# A0A147BH31, Nucleoprotein TPR, Ixodes ricinus

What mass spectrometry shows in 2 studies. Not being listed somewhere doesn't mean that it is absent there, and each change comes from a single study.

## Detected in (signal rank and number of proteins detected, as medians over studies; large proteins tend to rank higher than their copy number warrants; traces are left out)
- midgut | rank 530 of 1100 (1 study)

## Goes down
- midgut of Ixodes ricinus nymphs; fully fed vs unfed: quantified only in unfed (n=3)
- midgut of adult female Ixodes ricinus ticks; 1 day of feeding vs unfed: 2.8-fold (n=3)
- midgut of adult female Ixodes ricinus ticks; 3 days of feeding vs unfed: 2.4-fold (n=3)
- midgut of adult female Ixodes ricinus ticks; 5 days of feeding vs unfed: 2.3-fold (n=3)
- midgut of adult female Ixodes ricinus ticks; 11 days after detachment vs unfed: 3.7-fold (n=3)